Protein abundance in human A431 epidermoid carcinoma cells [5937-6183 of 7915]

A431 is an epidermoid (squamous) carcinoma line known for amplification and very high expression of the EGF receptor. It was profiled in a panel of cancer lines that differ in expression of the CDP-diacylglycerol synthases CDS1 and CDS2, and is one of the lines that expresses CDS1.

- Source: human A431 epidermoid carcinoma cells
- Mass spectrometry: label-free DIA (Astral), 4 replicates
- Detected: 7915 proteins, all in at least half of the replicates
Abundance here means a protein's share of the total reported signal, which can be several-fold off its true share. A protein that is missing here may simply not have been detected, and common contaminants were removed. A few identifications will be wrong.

| Rank | Symbol | Name | Share (ppm) |
| --- | --- | --- | --- |
| 5937 | TK2 | Thymidine kinase 2, mitochondrial | 5.6 |
| 5938 | BLTP2 | Bridge-like lipid transfer protein family member 2 | 5.6 |
| 5939 | CCPG1 | Cell cycle progression protein 1 | 5.6 |
| 5940 | ITFG1 | T-cell immunomodulatory protein | 5.6 |
| 5941 | ACP6 | Lysophosphatidic acid phosphatase type 6 | 5.6 |
| 5942 | CDC42BPG | Serine/threonine-protein kinase MRCK gamma | 5.6 |
| 5943 | MAPKAP1 | Target of rapamycin complex 2 subunit MAPKAP1 | 5.5 |
| 5944 | RMND1 | Required for meiotic nuclear division protein 1 homolog | 5.5 |
| 5945 | CHML | Rab proteins geranylgeranyltransferase component A 2 | 5.5 |
| 5946 | PXK | PX domain-containing protein kinase-like protein | 5.5 |
| 5947 | MPP2 | MAGUK p55 subfamily member 2 | 5.5 |
| 5948 | PHKA2 | Phosphorylase b kinase regulatory subunit alpha, liver isoform | 5.5 |
| 5949 | FLCN | Folliculin | 5.5 |
| 5950 | BRIP1 | Fanconi anemia group J protein | 5.5 |
| 5951 | MARF1 | Meiosis regulator and mRNA stability factor 1 | 5.5 |
| 5952 | ORC1 | Origin recognition complex subunit 1 | 5.5 |
| 5953 | FUT6/FUT5/FUT3 | 4-galactosyl-N-acetylglucosaminide 3-alpha-L-fucosyltransferase FUT6 | 5.5 |
| 5954 | ITPR2 | Inositol 1,4,5-trisphosphate-gated calcium channel ITPR2 | 5.5 |
| 5955 | PPP1R3D | Protein phosphatase 1 regulatory subunit 3D | 5.5 |
| 5956 | POC5 | Centrosomal protein POC5 | 5.5 |
| 5957 | AMPD2 | AMP deaminase 2 | 5.5 |
| 5958 | PNPLA4 | Patatin-like phospholipase domain-containing protein 4 | 5.5 |
| 5959 | ARHGAP39 | Rho GTPase-activating protein 39 | 5.5 |
| 5960 | ZNF451 | E3 SUMO-protein ligase ZNF451 | 5.5 |
| 5961 | BCL9L | B-cell CLL/lymphoma 9-like protein | 5.5 |
| 5962 | SERF1A | Small EDRK-rich factor 1 | 5.5 |
| 5963 | PDXP | Chronophin | 5.5 |
| 5964 | TRIM3 | Tripartite motif-containing protein 3 | 5.5 |
| 5965 | PTPRJ | Receptor-type tyrosine-protein phosphatase eta | 5.4 |
| 5966 | ATF7 | Cyclic AMP-dependent transcription factor ATF-7 | 5.4 |
| 5967 | GMIP | GEM-interacting protein | 5.4 |
| 5968 | CIZ1 | Cip1-interacting zinc finger protein | 5.4 |
| 5969 | CEP63 | Centrosomal protein of 63 kDa | 5.4 |
| 5970 | RHOB | Rho-related GTP-binding protein RhoB | 5.4 |
| 5971 | PIGB | GPI alpha-1,2-mannosyltransferase 3 | 5.4 |
| 5972 | STK25 | Serine/threonine-protein kinase 25 | 5.4 |
| 5973 | CHCHD1 | Small ribosomal subunit protein mS37 | 5.4 |
| 5974 | TTC17 | Tetratricopeptide repeat protein 17 | 5.4 |
| 5975 | AKR1C2/AKR1C1 | Aldo-keto reductase family 1 member C2 | 5.4 |
| 5976 | ULBP2/RAET1L/RAET1G | UL16-binding protein 2 | 5.4 |
| 5977 | ITGA1 | Integrin alpha-1 | 5.4 |
| 5978 | RC3H1 | Roquin-1 | 5.4 |
| 5979 | PLBD1 | Phospholipase B-like 1 | 5.4 |
| 5980 | STK38L | Serine/threonine-protein kinase 38-like | 5.4 |
| 5981 | LOXL2 | Lysyl oxidase homolog 2 | 5.4 |
| 5982 | WDSUB1 | WD repeat, SAM and U-box domain-containing protein 1 | 5.4 |
| 5983 | SHROOM3 | Protein Shroom3 | 5.4 |
| 5984 | HYI | Putative hydroxypyruvate isomerase | 5.3 |
| 5985 | PIAS2 | E3 SUMO-protein ligase PIAS2 | 5.3 |
| 5986 | ATP2B2 | Plasma membrane calcium-transporting ATPase 2 | 5.3 |
| 5987 | ACTMAP | Actin maturation protease | 5.3 |
| 5988 | RIGI | Antiviral innate immune response receptor RIG-I | 5.3 |
| 5989 | PET100 | Protein PET100 homolog, mitochondrial | 5.3 |
| 5990 | C19orf47 | Uncharacterized protein C19orf47 | 5.3 |
| 5991 | TBC1D30 | TBC1 domain family member 30 | 5.3 |
| 5992 | SH2B1 | SH2B adapter protein 1 | 5.3 |
| 5993 | GPATCH1 | G patch domain-containing protein 1 | 5.3 |
| 5994 | Mgu | Uroporphyrinogen-III synthase | 5.3 |
| 5995 | BRMS1 | Breast cancer metastasis-suppressor 1 | 5.3 |
| 5996 | MADD | MAP kinase-activating death domain protein | 5.3 |
| 5997 | SLC4A2 | Anion exchange protein 2 | 5.3 |
| 5998 | TREX1 | Three-prime repair exonuclease 1 | 5.3 |
| 5999 | EDRF1 | Erythroid differentiation-related factor 1 | 5.3 |
| 6000 | KBTBD2 | Kelch repeat and BTB domain-containing protein 2 | 5.3 |
| 6001 | MYO10 | Unconventional myosin-X | 5.3 |
| 6002 | RERE | Arginine-glutamic acid dipeptide repeats protein | 5.3 |
| 6003 | SETD1A | Histone-lysine N-methyltransferase SETD1A | 5.3 |
| 6004 | GLIPR2 | Golgi-associated plant pathogenesis-related protein 1 | 5.3 |
| 6005 | NMT2 | Glycylpeptide N-tetradecanoyltransferase 2 | 5.3 |
| 6006 | ANTKMT | Adenine nucleotide translocase lysine N-methyltransferase | 5.3 |
| 6007 | TRAM2 | Translocating chain-associated membrane protein 2 | 5.3 |
| 6008 | ALG11 | GDP-Man:Man(3)GlcNAc(2)-PP-Dol alpha-1,2-mannosyltransferase | 5.3 |
| 6009 | SNX14 | Sorting nexin-14 | 5.3 |
| 6010 | TTC13 | Tetratricopeptide repeat protein 13 | 5.3 |
| 6011 | SOS1 | Son of sevenless homolog 1 | 5.3 |
| 6012 | CLU | Clusterin | 5.3 |
| 6013 | MTHFSD | Methenyltetrahydrofolate synthase domain-containing protein | 5.3 |
| 6014 | B4GALT3 | Beta-1,4-galactosyltransferase 3 | 5.3 |
| 6015 | IGSF8 | Immunoglobulin superfamily member 8 | 5.3 |
| 6016 | ACTR6 | Actin-related protein 6 | 5.3 |
| 6017 | ICE2 | Little elongation complex subunit 2 | 5.2 |
| 6018 | PPP1R14C | Protein phosphatase 1 regulatory subunit 14C | 5.2 |
| 6019 | FBXO21 | F-box only protein 21 | 5.2 |
| 6020 | NADK | NAD kinase | 5.2 |
| 6021 | PIP4P1 | Type 1 phosphatidylinositol 4,5-bisphosphate 4-phosphatase | 5.2 |
| 6022 | WDR41 | WD repeat-containing protein 41 | 5.2 |
| 6023 | STING1 | Stimulator of interferon genes protein | 5.2 |
| 6024 | TIFA | TRAF-interacting protein with FHA domain-containing protein A | 5.2 |
| 6025 | ZCCHC17 | Zinc finger CCHC domain-containing protein 17 | 5.2 |
| 6026 | KMT2A | Histone-lysine N-methyltransferase 2A | 5.2 |
| 6027 | PPP2R2D | Serine/threonine-protein phosphatase 2A 55 kDa regulatory subunit B delta isoform | 5.2 |
| 6028 | KDM2B | Lysine-specific demethylase 2B | 5.2 |
| 6029 | NME6 | Nucleoside diphosphate kinase 6 | 5.2 |
| 6030 | NUDT14 | Uridine diphosphate glucose pyrophosphatase NUDT14 | 5.2 |
| 6031 | POT1 | Protection of telomeres protein 1 | 5.2 |
| 6032 | SMG6 | Telomerase-binding protein EST1A | 5.2 |
| 6033 | MFSD10 | Major facilitator superfamily domain-containing protein 10 | 5.2 |
| 6034 | SLC26A6 | Solute carrier family 26 member 6 | 5.2 |
| 6035 | SIVA1 | Apoptosis regulatory protein Siva | 5.2 |
| 6036 | IP6K1 | Inositol hexakisphosphate kinase 1 | 5.2 |
| 6037 | TPRKB | EKC/KEOPS complex subunit TPRKB | 5.2 |
| 6038 | INO80 | Chromatin-remodeling ATPase INO80 | 5.2 |
| 6039 | POLG | DNA polymerase subunit gamma-1 | 5.2 |
| 6040 | TMEM50A | Transmembrane protein 50A | 5.1 |
| 6041 | BLTP3B | Bridge-like lipid transfer protein family member 3B | 5.1 |
| 6042 | MNT | Max-binding protein MNT | 5.1 |
| 6043 | BEND3 | BEN domain-containing protein 3 | 5.1 |
| 6044 | CDT1 | DNA replication factor Cdt1 | 5.1 |
| 6045 | CDK8 | Cyclin-dependent kinase 8 | 5.1 |
| 6046 | SLC25A40 | Mitochondrial glutathione transporter SLC25A40 | 5.1 |
| 6047 | UBR3 | E3 ubiquitin-protein ligase UBR3 | 5.1 |
| 6048 | OIP5 | Protein Mis18-beta | 5.1 |
| 6049 | ARSA | Arylsulfatase A | 5.1 |
| 6050 | KDM1B | Lysine-specific histone demethylase 2 | 5.1 |
| 6051 | SNX11 | Sorting nexin-11 | 5.1 |
| 6052 | PAN2 | PAN2-PAN3 deadenylation complex catalytic subunit PAN2 | 5.1 |
| 6053 | COX18 | Cytochrome c oxidase assembly protein COX18, mitochondrial | 5.1 |
| 6054 | LCMT2 | tRNA wybutosine-synthesizing protein 4 | 5.1 |
| 6055 | CABIN1 | Calcineurin-binding protein cabin-1 | 5.1 |
| 6056 | DDX12P/DDX11/DDX11L8 | Putative ATP-dependent DNA helicase DDX12 | 5.1 |
| 6057 | FBXW8 | F-box/WD repeat-containing protein 8 | 5 |
| 6058 | TMEM51 | Transmembrane protein 51 | 5 |
| 6059 | UBE2J2 | Ubiquitin-conjugating enzyme E2 J2 | 5 |
| 6060 | APLF | Aprataxin and PNK-like factor | 5 |
| 6061 | FAM168A | Protein FAM168A | 5 |
| 6062 | ATP11B | Phospholipid-transporting ATPase IF | 5 |
| 6063 | CENPE | Centromere-associated protein E | 5 |
| 6064 | PCSK9 | Proprotein convertase subtilisin/kexin type 9 | 5 |
| 6065 | ISCA1 | Iron-sulfur cluster assembly 1 homolog, mitochondrial | 5 |
| 6066 | ALG14 | UDP-N-acetylglucosamine transferase subunit ALG14 | 5 |
| 6067 | HDDC3 | Guanosine-3',5'-bis(diphosphate) 3'-pyrophosphohydrolase MESH1 | 5 |
| 6068 | RELB | Transcription factor RelB | 5 |
| 6069 | WASHC2A | WASH complex subunit 2A | 5 |
| 6070 | LPCAT4 | Lysophospholipid acyltransferase LPCAT4 | 5 |
| 6071 | ZNF106 | Zinc finger protein 106 | 5 |
| 6072 | GDPD1 | Lysophospholipase D GDPD1 | 5 |
| 6073 | STARD13 | StAR-related lipid transfer protein 13 | 5 |
| 6074 | DDHD2 | Triacylglycerol hydrolase DDHD2 | 5 |
| 6075 | VAMP2 | Vesicle-associated membrane protein 2 | 5 |
| 6076 | PLSCR3 | Phospholipid scramblase 3 | 5 |
| 6077 | SAC3D1 | SAC3 domain-containing protein 1 | 5 |
| 6078 | BAG1 | BAG family molecular chaperone regulator 1 | 5 |
| 6079 | CEP152 | Centrosomal protein of 152 kDa | 5 |
| 6080 | TAF9B | Transcription initiation factor TFIID subunit 9B | 4.9 |
| 6081 | ANKRD27 | Ankyrin repeat domain-containing protein 27 | 4.9 |
| 6082 | CDK17 | Cyclin-dependent kinase 17 | 4.9 |
| 6083 | METTL15 | 12S rRNA N(4)-cytidine methyltransferase METTL15 | 4.9 |
| 6084 | AP1S2 | AP-1 complex subunit sigma-2 | 4.9 |
| 6085 | HROB | Homologous recombination OB-fold protein | 4.9 |
| 6086 | MYORG | Myogenesis-regulating glycosidase | 4.9 |
| 6087 | KIFC3 | Kinesin-like protein KIFC3 | 4.9 |
| 6088 | PMS2 | Mismatch repair endonuclease PMS2 | 4.9 |
| 6089 | PHAF1 | Phagosome assembly factor 1 | 4.9 |
| 6090 | CENPL | Centromere protein L | 4.9 |
| 6091 | CLN5 | Bis(monoacylglycero)phosphate synthase CLN5 | 4.9 |
| 6092 | TAF9 | Transcription initiation factor TFIID subunit 9 | 4.9 |
| 6093 | TXNL4B | Thioredoxin-like protein 4B | 4.9 |
| 6094 | DERL2 | Derlin-2 | 4.9 |
| 6095 | KIAA0319L | Dyslexia-associated protein KIAA0319-like protein | 4.9 |
| 6096 | CLDN3 | Claudin-3 | 4.9 |
| 6097 | UBTD1 | Ubiquitin domain-containing protein 1 | 4.9 |
| 6098 | PLPP3 | Phospholipid phosphatase 3 | 4.9 |
| 6099 | ZNF740 | Zinc finger protein 740 | 4.9 |
| 6100 | BPGM | Bisphosphoglycerate mutase | 4.9 |
| 6101 | ZNF131 | Zinc finger protein 131 | 4.9 |
| 6102 | BCL7C | B-cell CLL/lymphoma 7 protein family member C | 4.9 |
| 6103 | MYBL2 | Myb-related protein B | 4.9 |
| 6104 | ARL15 | ADP-ribosylation factor-like protein 15 | 4.9 |
| 6105 | EAF1 | ELL-associated factor 1 | 4.9 |
| 6106 | KANSL3 | KAT8 regulatory NSL complex subunit 3 | 4.9 |
| 6107 | DNAJC10 | DnaJ homolog subfamily C member 10 | 4.9 |
| 6108 | CENPV | Centromere protein V | 4.8 |
| 6109 | GNPTAB | N-acetylglucosamine-1-phosphotransferase subunits alpha/beta | 4.8 |
| 6110 | MBLAC2 | Acyl-coenzyme A thioesterase MBLAC2 | 4.8 |
| 6111 | MTMR3 | Phosphatidylinositol-3,5-bisphosphate 3-phosphatase MTMR3 | 4.8 |
| 6112 | HMGXB4 | HMG domain-containing protein 4 | 4.8 |
| 6113 | HEMK2 | Methyltransferase HEMK2 | 4.8 |
| 6114 | DNAL1 | Dynein axonemal light chain 1 | 4.8 |
| 6115 | MCRS1 | Microspherule protein 1 | 4.8 |
| 6116 | CA13 | Carbonic anhydrase 13 | 4.8 |
| 6117 | ERO1B | ERO1-like protein beta | 4.8 |
| 6118 | WEE1 | Wee1-like protein kinase | 4.8 |
| 6119 | TMEM101 | Transmembrane protein 101 | 4.8 |
| 6120 | ATN1 | Atrophin-1 | 4.8 |
| 6121 | PAGR1 | PAXIP1-associated glutamate-rich protein 1 | 4.8 |
| 6122 | NME3 | Nucleoside diphosphate kinase 3 | 4.8 |
| 6123 | YAF2 | YY1-associated factor 2 | 4.8 |
| 6124 | IBTK | Inhibitor of Bruton tyrosine kinase | 4.8 |
| 6125 | RNASEH1 | Ribonuclease H1 | 4.8 |
| 6126 | LPIN1 | Phosphatidate phosphatase LPIN1 | 4.8 |
| 6127 | JUN | Transcription factor Jun | 4.8 |
| 6128 | MEST | Mesoderm-specific transcript homolog protein | 4.8 |
| 6129 | DAG1 | Dystroglycan 1 | 4.8 |
| 6130 | TAMM41 | Phosphatidate cytidylyltransferase, mitochondrial | 4.8 |
| 6131 | TMCO6 | Transmembrane and coiled-coil domain-containing protein 6 | 4.8 |
| 6132 | KMT2B | Histone-lysine N-methyltransferase 2B | 4.8 |
| 6133 | CRBN | Protein cereblon | 4.7 |
| 6134 | HELB | DNA helicase B | 4.7 |
| 6135 | WDTC1 | WD and tetratricopeptide repeats protein 1 | 4.7 |
| 6136 | ZDHHC13 | Palmitoyltransferase ZDHHC13 | 4.7 |
| 6137 | PHF21A | PHD finger protein 21A | 4.7 |
| 6138 | KLHL9/KLHL13 | Kelch-like protein 9 | 4.7 |
| 6139 | MGAT5 | Alpha-1,6-mannosylglycoprotein 6-beta-N-acetylglucosaminyltransferase A | 4.7 |
| 6140 | EAPP | E2F-associated phosphoprotein | 4.7 |
| 6141 | URM1 | Ubiquitin-related modifier 1 | 4.7 |
| 6142 | RAB17 | Ras-related protein Rab-17 | 4.7 |
| 6143 | ZNF316 | Zinc finger protein 316 | 4.7 |
| 6144 | ACTG2/ACTA2 | Actin, gamma-enteric smooth muscle | 4.7 |
| 6145 | MPP7 | MAGUK p55 subfamily member 7 | 4.7 |
| 6146 | GORAB | RAB6-interacting golgin | 4.7 |
| 6147 | GDPGP1 | GDP-D-glucose phosphorylase 1 | 4.7 |
| 6148 | SLC25A29 | Mitochondrial basic amino acids transporter | 4.7 |
| 6149 | ZNF644 | Zinc finger protein 644 | 4.7 |
| 6150 | TGFBI | Transforming growth factor-beta-induced protein ig-h3 | 4.7 |
| 6151 | PEX13 | Peroxisomal membrane protein PEX13 | 4.7 |
| 6152 | RNF135 | E3 ubiquitin-protein ligase RNF135 | 4.7 |
| 6153 | PLEKHA4 | Pleckstrin homology domain-containing family A member 4 | 4.7 |
| 6154 | ZNF768 | Zinc finger protein 768 | 4.7 |
| 6155 | TCEANC2 | Transcription elongation factor A N-terminal and central domain-containing protein 2 | 4.7 |
| 6156 | PEX19 | Peroxisomal biogenesis factor 19 | 4.7 |
| 6157 | CENPQ | Centromere protein Q | 4.7 |
| 6158 | TCP11L1 | T-complex protein 11-like protein 1 | 4.7 |
| 6159 | FMNL3 | Formin-like protein 3 | 4.7 |
| 6160 | YAE1 | Protein YAE1 homolog | 4.7 |
| 6161 | PUSL1 | tRNA pseudouridine synthase-like 1 | 4.7 |
| 6162 | AP4B1 | AP-4 complex subunit beta-1 | 4.7 |
| 6163 | ZFTRAF1 | Zinc finger TRAF-type-containing protein 1 | 4.7 |
| 6164 | TLE5 | TLE family member 5 | 4.7 |
| 6165 | C9orf72 | Guanine nucleotide exchange factor C9orf72 | 4.7 |
| 6166 | CDR2L | Cerebellar degeneration-related protein 2-like | 4.7 |
| 6167 | PACC1 | Proton-activated chloride channel | 4.6 |
| 6168 | ENTPD6 | Ectonucleoside triphosphate diphosphohydrolase 6 | 4.6 |
| 6169 | WDR48 | WD repeat-containing protein 48 | 4.6 |
| 6170 | GSKIP | GSK3B-interacting protein | 4.6 |
| 6171 | SP140L | Nuclear body protein SP140-like protein | 4.6 |
| 6172 | SIX4 | Homeobox protein SIX4 | 4.6 |
| 6173 | ATXN1L | Ataxin-1-like | 4.6 |
| 6174 | DHX58 | ATP-dependent RNA helicase DHX58 | 4.6 |
| 6175 | DCUN1D3 | DCN1-like protein 3 | 4.6 |
| 6176 | SURF1 | Surfeit locus protein 1 | 4.6 |
| 6177 | TRPT1 | tRNA 2'-phosphotransferase 1 | 4.6 |
| 6178 | HEATR6 | HEAT repeat-containing protein 6 | 4.6 |
| 6179 | MANBA | Beta-mannosidase | 4.6 |
| 6180 | SLC30A6 | Zinc transporter 6 | 4.6 |
| 6181 | C11orf54 | Ester hydrolase C11orf54 | 4.6 |
| 6182 | MTIF3 | Translation initiation factor IF-3, mitochondrial | 4.6 |
| 6183 | COMMD8 | COMM domain-containing protein 8 | 4.6 |